== Myosin-10 (JEQ12_003050) in Ovis aries [A0A836AAG9] ==

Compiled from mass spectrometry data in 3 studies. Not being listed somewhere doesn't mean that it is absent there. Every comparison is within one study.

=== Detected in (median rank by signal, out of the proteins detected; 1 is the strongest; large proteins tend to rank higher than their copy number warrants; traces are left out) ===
  lymphatic muscle cells  rank 18 of 770 (1 study)
  liver  rank 670 of 4800 (1 study)

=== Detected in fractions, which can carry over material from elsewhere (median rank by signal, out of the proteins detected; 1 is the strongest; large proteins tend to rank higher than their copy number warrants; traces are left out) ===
  amniotic epithelial cells, culture medium  rank 200 of 2400 (1 study)